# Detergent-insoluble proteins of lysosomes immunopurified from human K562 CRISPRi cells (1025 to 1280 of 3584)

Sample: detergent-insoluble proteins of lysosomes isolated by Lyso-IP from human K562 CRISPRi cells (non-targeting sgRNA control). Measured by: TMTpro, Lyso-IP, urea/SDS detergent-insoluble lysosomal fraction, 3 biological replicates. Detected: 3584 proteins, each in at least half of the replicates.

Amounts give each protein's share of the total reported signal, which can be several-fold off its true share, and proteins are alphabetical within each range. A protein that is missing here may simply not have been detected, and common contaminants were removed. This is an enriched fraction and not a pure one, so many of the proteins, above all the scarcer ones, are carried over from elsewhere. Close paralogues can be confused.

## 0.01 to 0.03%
ABHD17A (Alpha/beta hydrolase domain-containing protein 17A): annotated in: cell membrane and endosome membrane; ACAT1 (Acetyl-CoA acetyltransferase, mitochondrial): annotated in: mitochondrion; ACBD3 (Golgi resident protein GCP60): annotated in: Golgi and mitochondrion; ACOT8 (Acyl-coenzyme A thioesterase 8): annotated in: peroxisome; ACP2 (Lysosomal acid phosphatase): annotated in: lysosome; ACTR1A (Alpha-centractin): annotated in: cytoplasm and cytoskeleton; ADD2 (Beta-adducin): annotated in: cytoplasm and cytoskeleton; ADH5 (Alcohol dehydrogenase class-3): annotated in: cytoplasm; AFG3L2 (Mitochondrial inner membrane m-AAA protease component AFG3L2): annotated in: mitochondrion; AKR1A1 (Aldo-keto reductase family 1 member A1): annotated in: cytoplasm and cytosol; ALDH18A1 (Delta-1-pyrroline-5-carboxylate synthase): annotated in: mitochondrion; ALDH1A2 (Retinal dehydrogenase 2): annotated in: cytoplasm; ANXA2 (Annexin A2): annotated in: secreted and extracellular space; AP1G1 (AP-1 complex subunit gamma-1): annotated in: Golgi and cytoplasmic vesicle; AP2M1 (AP-2 complex subunit mu): annotated in: cell membrane and membrane; AP2S1 (AP-2 complex subunit sigma): annotated in: cell membrane and membrane; APMAP (Adipocyte plasma membrane-associated protein): annotated in: membrane; APOBR (Apolipoprotein B receptor): annotated in: cell membrane; ARHGAP22 (Rho GTPase-activating protein 22): annotated in: cytoplasm and nucleus; ARL1 (ADP-ribosylation factor-like protein 1): annotated in: Golgi and membrane; ARPC3 (Actin-related protein 2/3 complex subunit 3): annotated in: cytoplasm and cytoskeleton.
ARRDC1 (Arrestin domain-containing protein 1): annotated in: cell membrane; ATP5PD (ATP synthase peripheral stalk subunit d, mitochondrial): annotated in: mitochondrion; ATP7A (Copper-transporting ATPase 1): annotated in: Golgi and cell membrane; BCR (Breakpoint cluster region protein): annotated in: postsynaptic density and cell projection; BCS1L (Mitochondrial chaperone BCS1): annotated in: mitochondrion; BICD2 (Protein bicaudal D homolog 2): annotated in: Golgi and cytoplasm; BPNT2 (Golgi-resident adenosine 3',5'-bisphosphate 3'-phosphatase): annotated in: Golgi; BUB3 (Mitotic checkpoint protein BUB3): annotated in: nucleus and chromosome; CANT1 (Soluble calcium-activated nucleotidase 1): annotated in: endoplasmic reticulum and Golgi; CAPN7 (Calpain-7): annotated in: nucleus; CAPZA2 (F-actin-capping protein subunit alpha-2); CAVIN1 (Caveolae-associated protein 1): annotated in: membrane and caveola; CD46 (Membrane cofactor protein): annotated in: cytoplasmic vesicle and secretory vesicle; CD59 (CD59 glycoprotein): annotated in: cell membrane and secreted; CDK5RAP1 (Mitochondrial tRNA methylthiotransferase CDK5RAP1): annotated in: mitochondrion; CDK5RAP3 (CDK5 regulatory subunit-associated protein 3): annotated in: endoplasmic reticulum and cytoplasm; CEP350 (Centrosome-associated protein 350): annotated in: cytoplasm and cytoskeleton; CHIC2 (Cysteine-rich hydrophobic domain-containing protein 2): annotated in: cell membrane and cytoplasmic vesicle; CIB1 (Calcium and integrin-binding protein 1): annotated in: membrane and cell membrane; CIT (Citron Rho-interacting kinase): annotated in: cytoplasm; CLPTM1 (Putative lipid scramblase CLPTM1): annotated in: membrane.
CLTA (Clathrin light chain A): annotated in: cytoplasmic vesicle membrane and membrane; COPE (Coatomer subunit epsilon): annotated in: cytoplasm and Golgi; COPG1 (Coatomer subunit gamma-1): annotated in: cytoplasm and Golgi; CORO7 (Coronin-7): annotated in: Golgi and cytoplasmic vesicle; COX5B (Cytochrome c oxidase subunit 5B, mitochondrial): annotated in: mitochondrion; CRACR2A (EF-hand calcium-binding domain-containing protein 4B): annotated in: cytoplasm and cytoskeleton; CTTN (Src substrate cortactin): annotated in: cytoplasm and cytoskeleton; CUX1 (Homeobox protein cut-like 1): annotated in: nucleus; CYP20A1 (Cytochrome P450 20A1): annotated in: membrane; DECR1 (2,4-dienoyl-CoA reductase [(3E)-enoyl-CoA-producing], mitochondrial): annotated in: mitochondrion; DKC1 (H/ACA ribonucleoprotein complex subunit DKC1): annotated in: nucleus and nucleolus; DNAJC13 (DnaJ homolog subfamily C member 13): annotated in: early endosome and early endosome membrane; DOK1 (Docking protein 1): annotated in: cytoplasm and nucleus; DSC2 (Desmocollin-2): annotated in: cell membrane and cell junction; DSG4 (Desmoglein-4): annotated in: cell membrane and cell junction; ECM1 (Extracellular matrix protein 1): annotated in: secreted and extracellular space; EIF5A (Eukaryotic translation initiation factor 5A-1): annotated in: cytoplasm and nucleus; ELAVL1 (ELAV-like protein 1): annotated in: cytoplasm and nucleus; ELP2 (Elongator complex protein 2): annotated in: cytoplasm and nucleus; EPHB4 (Ephrin type-B receptor 4): annotated in: cell membrane; EPS15L1 (Epidermal growth factor receptor substrate 15-like 1): annotated in: cell membrane and nucleus.
ERAL1 (GTPase Era, mitochondrial): annotated in: mitochondrion; ERLIN2 (Erlin-2): annotated in: endoplasmic reticulum; ERMAP (Erythroid membrane-associated protein): annotated in: cell membrane and cytoplasm; ERO1A (ERO1-like protein alpha): annotated in: endoplasmic reticulum and Golgi; FARSA (Phenylalanine--tRNA ligase alpha subunit): annotated in: cytoplasm; FKBP8 (Peptidyl-prolyl cis-trans isomerase FKBP8): annotated in: mitochondrion; FLII (Protein flightless-1 homolog): annotated in: nucleus and cytoplasm; FMNL1 (Formin-like protein 1): annotated in: cytoplasm and cell membrane; G3BP1 (Ras GTPase-activating protein-binding protein 1): annotated in: cytoplasm and cytosol; GALE (UDP-glucose 4-epimerase); GALNS (N-acetylgalactosamine-6-sulfatase): annotated in: lysosome; GALNT1 (Polypeptide N-acetylgalactosaminyltransferase 1): annotated in: Golgi and secreted; GALNT5 (Polypeptide N-acetylgalactosaminyltransferase 5): annotated in: Golgi; GNB1 (Guanine nucleotide-binding protein G(I)/G(S)/G(T) subunit beta-1); GPATCH4 (G patch domain-containing protein 4); GSPT2 (Eukaryotic peptide chain release factor GTP-binding subunit ERF3B): annotated in: cytoplasm; GTF2I (General transcription factor II-I): annotated in: cytoplasm and nucleus; GYG1 (Glycogenin-1): annotated in: cytoplasm and nucleus; HCCS (Holocytochrome c-type synthase): annotated in: mitochondrion and membrane; HEATR1 (HEAT repeat-containing protein 1): annotated in: nucleus and nucleolus; HEPH (Hephaestin): annotated in: basolateral cell membrane.
HMGN2 (Non-histone chromosomal protein HMG-17): annotated in: nucleus and cytoplasm; HMMR (Hyaluronan mediated motility receptor): annotated in: cell surface and cytoplasm; HMOX2 (Heme oxygenase 2): annotated in: microsome membrane and endoplasmic reticulum; HNRNPAB (Heterogeneous nuclear ribonucleoprotein A/B): annotated in: nucleus and cytoplasm; HRAS (GTPase HRas): annotated in: cell membrane and Golgi; HSD17B11 (Estradiol 17-beta-dehydrogenase 11): annotated in: endoplasmic reticulum and lipid droplet; HSPE1 (10 kDa heat shock protein, mitochondrial): annotated in: mitochondrion; IMP3 (U3 small nucleolar ribonucleoprotein protein IMP3): annotated in: nucleus and nucleolus; IPO4 (Importin-4): annotated in: cytoplasm and nucleus; IQGAP2 (Ras GTPase-activating-like protein IQGAP2); KHSRP (Far upstream element-binding protein 2): annotated in: nucleus and cytoplasm; KIF5A (Kinesin heavy chain isoform 5A): annotated in: cytoplasm and perinuclear region; LARP1 (La-related protein 1): annotated in: cytoplasm and cytoplasmic granule; LRBA (Lipopolysaccharide-responsive and beige-like anchor protein): annotated in: cell membrane and endoplasmic reticulum; LRP10 (Low-density lipoprotein receptor-related protein 10): annotated in: membrane and coated pit; LRRC8A (Volume-regulated anion channel subunit LRRC8A): annotated in: cell membrane and lysosome; LSM2 (U6 snRNA-associated Sm-like protein LSm2): annotated in: nucleus; LYPLA1 (Acyl-protein thioesterase 1): annotated in: cytoplasm and cell membrane; MAGEB1 (Melanoma-associated antigen B1); MAN1B1 (Endoplasmic reticulum mannosyl-oligosaccharide 1,2-alpha-mannosidase): annotated in: endoplasmic reticulum; MAP1LC3B2 (Microtubule-associated protein 1 light chain 3 beta 2): annotated in: cytoplasmic vesicle and autophagosome membrane.
MAP2K2 (Dual specificity mitogen-activated protein kinase kinase 2): annotated in: cytoplasm and membrane; MAPRE1 (Microtubule-associated protein RP/EB family member 1): annotated in: cytoplasm and cytoskeleton; MGAT2 (Alpha-1,6-mannosyl-glycoprotein 2-beta-N-acetylglucosaminyltransferase): annotated in: Golgi; MKRN2 (E3 ubiquitin-protein ligase makorin-2): annotated in: cytoplasm and nucleus; MLEC (Malectin): annotated in: endoplasmic reticulum; MPG (DNA-3-methyladenine glycosylase): annotated in: cytoplasm and mitochondrion; MPHOSPH10 (U3 small nucleolar ribonucleoprotein protein MPP10): annotated in: nucleus and nucleolus; MRPL37 (Large ribosomal subunit protein mL37): annotated in: mitochondrion; MRPL49 (Large ribosomal subunit protein mL49): annotated in: mitochondrion; MRPS16 (Small ribosomal subunit protein bS16m): annotated in: mitochondrion; MTHFD2 (Bifunctional methylenetetrahydrofolate dehydrogenase/cyclohydrolase, mitochondrial): annotated in: mitochondrion; MTHFR (Methylenetetrahydrofolate reductase (NADPH)); MTIF2 (Translation initiation factor IF-2, mitochondrial): annotated in: mitochondrion; MYL6 (Myosin light polypeptide 6); NAP1L4 (Nucleosome assembly protein 1-like 4): annotated in: nucleus and cytoplasm; NCBP1 (Nuclear cap-binding protein subunit 1): annotated in: nucleus and cytoplasm; NDUFS2 (NADH dehydrogenase [ubiquinone] iron-sulfur protein 2, mitochondrial): annotated in: mitochondrion; NDUFS3 (NADH dehydrogenase [ubiquinone] iron-sulfur protein 3, mitochondrial): annotated in: mitochondrion; NEDD4 (E3 ubiquitin-protein ligase NEDD4): annotated in: cytoplasm and nucleus; NEDD4L (E3 ubiquitin-protein ligase NEDD4-like): annotated in: cytoplasm and Golgi; NEDD8 (Ubiquitin-like protein NEDD8): annotated in: nucleus.
NISCH (Nischarin): annotated in: cell membrane and cytoplasm; NNT (NAD(P) transhydrogenase, mitochondrial): annotated in: mitochondrion; NTRK1 (High affinity nerve growth factor receptor): annotated in: cell membrane and early endosome membrane; NUP98 (Nuclear pore complex protein Nup98-Nup96): annotated in: nucleus and nuclear pore complex; P4HA1 (Prolyl 4-hydroxylase subunit alpha-1): annotated in: endoplasmic reticulum; PARVB (Beta-parvin): annotated in: cell junction and focal adhesion; PCNA (Proliferating cell nuclear antigen): annotated in: nucleus; PCYT1A (Choline-phosphate cytidylyltransferase A): annotated in: cytoplasm and cytosol; PDHA1 (Pyruvate dehydrogenase E1 component subunit alpha, somatic form, mitochondrial): annotated in: mitochondrion; PDLIM5 (PDZ and LIM domain protein 5): annotated in: postsynaptic density and presynapse; PELO (Protein pelota homolog): annotated in: cytoplasm; PES1 (Pescadillo homolog): annotated in: nucleus and nucleolus; PEX14 (Peroxisomal membrane protein PEX14): annotated in: peroxisome; PFKL (ATP-dependent 6-phosphofructokinase, liver type): annotated in: cytoplasm; PGRMC1 (Membrane-associated progesterone receptor component 1): annotated in: microsome membrane and smooth endoplasmic reticulum membrane; PGRMC2 (Membrane-associated progesterone receptor component 2): annotated in: membrane and nucleus; PIBF1 (Progesterone-induced-blocking factor 1): annotated in: cytoplasm and cytoskeleton; PIEZO1 (Piezo-type mechanosensitive ion channel component 1): annotated in: endoplasmic reticulum and cell membrane; PITRM1 (Presequence protease, mitochondrial): annotated in: mitochondrion; PLA2G15 (Lysosomal phospholipase A and acyltransferase): annotated in: lysosome and secreted; PLAA (Phospholipase A-2-activating protein): annotated in: nucleus and cytoplasm.
PLS3 (Plastin-3): annotated in: cytoplasm; PLXNB2 (Plexin-B2): annotated in: cell membrane; PNN (Pinin): annotated in: nucleus and cell junction; POLDIP2 (Polymerase delta-interacting protein 2): annotated in: mitochondrion and nucleus; POTEE (POTE ankyrin domain family member E); PPA2 (Inorganic pyrophosphatase 2, mitochondrial): annotated in: mitochondrion; PPIF (Peptidyl-prolyl cis-trans isomerase F, mitochondrial): annotated in: mitochondrion; PPP1CA (Serine/threonine-protein phosphatase PP1-alpha catalytic subunit): annotated in: cytoplasm and nucleus; PPP1R12A (Protein phosphatase 1 regulatory subunit 12A): annotated in: cytoplasm and cytoskeleton; PPP6C (Serine/threonine-protein phosphatase 6 catalytic subunit): annotated in: mitochondrion and cytoplasm; PPP6R3 (Serine/threonine-protein phosphatase 6 regulatory subunit 3): annotated in: cytoplasm and nucleus; PRDX3 (Thioredoxin-dependent peroxide reductase, mitochondrial): annotated in: mitochondrion and cytoplasm; PRKAR1B (cAMP-dependent protein kinase type I-beta regulatory subunit): annotated in: cell membrane; PRKCA (Protein kinase C alpha type): annotated in: cytoplasm and cell membrane; PSMC3 (26S proteasome regulatory subunit 6A): annotated in: cytoplasm and nucleus; PSMD7 (26S proteasome non-ATPase regulatory subunit 7); PTPRC (Receptor-type tyrosine-protein phosphatase C): annotated in: cell membrane and membrane raft; PTTG1IP (Pituitary tumor-transforming gene 1 protein-interacting protein): annotated in: membrane and cytoplasm; PYCR2 (Pyrroline-5-carboxylate reductase 2): annotated in: cytoplasm and mitochondrion; QSOX2 (Sulfhydryl oxidase 2): annotated in: membrane and secreted; RAB6C (Ras-related protein Rab-6C): annotated in: nucleus and cytoplasm.
RAB8A (Ras-related protein Rab-8A): annotated in: cell membrane and Golgi; RAP2A (Ras-related protein Rap-2a): annotated in: midbody and cell projection; RBBP4 (Histone-binding protein RBBP4): annotated in: nucleus and chromosome; RDX (Radixin): annotated in: cell membrane and cytoplasm; RFC5 (Replication factor C subunit 5): annotated in: nucleus; RHOT2 (Mitochondrial Rho GTPase 2): annotated in: mitochondrion; RIC8A (Chaperone Ric-8A): annotated in: cytoplasm and cell cortex; RIOK2 (Serine/threonine-protein kinase RIO2): annotated in: cytoplasm; RIPK1 (Receptor-interacting serine/threonine-protein kinase 1): annotated in: cytoplasm and cell membrane; RNF167 (E3 ubiquitin-protein ligase RNF167): annotated in: lysosome and endosome membrane; RNF24 (RING finger protein 24): annotated in: Golgi; RNMT (mRNA cap guanine-N(7) methyltransferase): annotated in: nucleus; RPL13A (Large ribosomal subunit protein uL13): annotated in: cytoplasm; RPL17 (Large ribosomal subunit protein uL22): annotated in: cytoplasm; RPL22 (Large ribosomal subunit protein eL22): annotated in: cytoplasm; RPL27 (Large ribosomal subunit protein eL27): annotated in: cytoplasm and cytosol; RPL27A (Large ribosomal subunit protein uL15): annotated in: cytoplasm; RPL28 (Large ribosomal subunit protein eL28): annotated in: cytoplasm; RPL31 (Large ribosomal subunit protein eL31): annotated in: cytoplasm; RPL32 (Large ribosomal subunit protein eL32): annotated in: cytoplasm; RPS17 (Small ribosomal subunit protein eS17): annotated in: cytoplasm and nucleus.
RPS18 (Small ribosomal subunit protein uS13): annotated in: cytoplasm; RPS4Y2 (Small ribosomal subunit protein eS4, Y isoform 2); RPS6KA1 (Ribosomal protein S6 kinase alpha-1): annotated in: nucleus and cytoplasm; RRM1 (Ribonucleoside-diphosphate reductase large subunit): annotated in: cytoplasm; RRM2 (Ribonucleoside-diphosphate reductase subunit M2): annotated in: cytoplasm and nucleus; RSU1 (Ras suppressor protein 1); RUBCN (Run domain Beclin-1-interacting and cysteine-rich domain-containing protein): annotated in: late endosome and lysosome; RUVBL1 (RuvB-like 1): annotated in: nucleus and nucleoplasm; SAMSN1 (SAM domain-containing protein SAMSN-1): annotated in: nucleus and cytoplasm; SAP18 (Histone deacetylase complex subunit SAP18): annotated in: nucleus and cytoplasm; SCAMP3 (Secretory carrier-associated membrane protein 3): annotated in: membrane; SEC13 (Protein SEC13 homolog): annotated in: cytoplasmic vesicle and copii-coated vesicle membrane; SEC24C (Protein transport protein Sec24C): annotated in: cytoplasmic vesicle and copii-coated vesicle membrane; SEC31A (Protein transport protein Sec31A): annotated in: cytoplasm and cytoplasmic vesicle; SELENOH (Selenoprotein H); SF3A1 (Splicing factor 3A subunit 1): annotated in: nucleus; SHMT2 (Serine hydroxymethyltransferase, mitochondrial): annotated in: mitochondrion and cytoplasm; SLC18B1 (MFS-type transporter SLC18B1): annotated in: cytoplasmic vesicle and secretory vesicle membrane; SLC25A1 (Tricarboxylate transport protein, mitochondrial): annotated in: mitochondrion; SLC30A1 (Proton-coupled zinc antiporter SLC30A1): annotated in: cell membrane and basolateral cell membrane; SLC35F6 (Solute carrier family 35 member F6): annotated in: mitochondrion and lysosome.
SLC38A5 (Sodium-coupled neutral amino acid transporter 5): annotated in: cell membrane; SNRNP40 (U5 small nuclear ribonucleoprotein 40 kDa protein): annotated in: nucleus; SNX9 (Sorting nexin-9): annotated in: cytoplasmic vesicle membrane and cell membrane; SORT1 (Sortilin): annotated in: Golgi and endosome membrane; SPAG9 (C-Jun-amino-terminal kinase-interacting protein 4): annotated in: cytoplasm and perinuclear region; SPNS1 (Protein spinster homolog 1): annotated in: lysosome and mitochondrion; SRP14 (Signal recognition particle 14 kDa protein): annotated in: cytoplasm; SRP9 (Signal recognition particle 9 kDa protein): annotated in: cytoplasm; SRSF9 (Serine/arginine-rich splicing factor 9): annotated in: nucleus; SSRP1 (FACT complex subunit SSRP1): annotated in: nucleus and nucleolus; STAM2 (Signal transducing adapter molecule 2): annotated in: cytoplasm and early endosome membrane; STARD3 (StAR-related lipid transfer protein 3): annotated in: late endosome membrane; STK26 (Serine/threonine-protein kinase 26): annotated in: cytoplasm and Golgi; STT3B (Dolichyl-diphosphooligosaccharide--protein glycosyltransferase subunit STT3B): annotated in: endoplasmic reticulum; SUCLG2 (Succinate--CoA ligase [GDP-forming] subunit beta, mitochondrial): annotated in: mitochondrion; SUPT16H (FACT complex subunit SPT16): annotated in: nucleus and chromosome; SYPL1 (Synaptophysin-like protein 1): annotated in: cytoplasmic vesicle membrane and melanosome; TBCE (Tubulin-specific chaperone E): annotated in: cytoplasm and cytoskeleton; TCERG1 (Transcription elongation regulator 1): annotated in: nucleus; TECR (Very-long-chain enoyl-CoA reductase): annotated in: endoplasmic reticulum; TM9SF3 (Transmembrane 9 superfamily member 3): annotated in: membrane.
TMED4 (Transmembrane emp24 domain-containing protein 4): annotated in: endoplasmic reticulum; TMX3 (Protein disulfide-isomerase TMX3): annotated in: endoplasmic reticulum; TNFRSF10B (Tumor necrosis factor receptor superfamily member 10B): annotated in: membrane; TPD52L2 (Tumor protein D54); TRA2B (Transformer-2 protein homolog beta): annotated in: nucleus; TRIM25 (E3 ubiquitin/ISG15 ligase TRIM25): annotated in: cytoplasm and stress granule; TRIP11 (Thyroid receptor-interacting protein 11): annotated in: Golgi and cytoplasm; TRIT1 (tRNA dimethylallyltransferase): annotated in: mitochondrion and cytoplasm; TRMT2A (tRNA (uracil-5-)-methyltransferase homolog A): annotated in: cytoplasm and cytosol; TRPV2 (Transient receptor potential cation channel subfamily V member 2): annotated in: cell membrane and cytoplasm; TTC1 (Tetratricopeptide repeat protein 1); TWF2 (Twinfilin-2): annotated in: cytoplasm and cytoskeleton; TXNIP (Thioredoxin-interacting protein): annotated in: cytoplasm and nucleus; UBE2M (NEDD8-conjugating enzyme Ubc12); USP9Y (Ubiquitin carboxyl-terminal hydrolase 9Y); UVRAG (UV radiation resistance-associated gene protein): annotated in: late endosome and lysosome; UXS1 (UDP-glucuronic acid decarboxylase 1): annotated in: Golgi; VAC14 (Protein VAC14 homolog): annotated in: endosome membrane and microsome membrane; VAMP3 (Vesicle-associated membrane protein 3): annotated in: early endosome membrane and recycling endosome membrane; VAMP8 (Vesicle-associated membrane protein 8): annotated in: lysosome and early endosome membrane; VAPB (Vesicle-associated membrane protein-associated protein B/C): annotated in: endoplasmic reticulum.
VTI1B (Vesicle transport through interaction with t-SNAREs homolog 1B): annotated in: early endosome membrane and late endosome membrane; WDFY1 (WD repeat and FYVE domain-containing protein 1): annotated in: early endosome; WDR46 (WD repeat-containing protein 46): annotated in: nucleus and nucleolus; YBX3 (Y-box-binding protein 3): annotated in: cytoplasm and nucleus.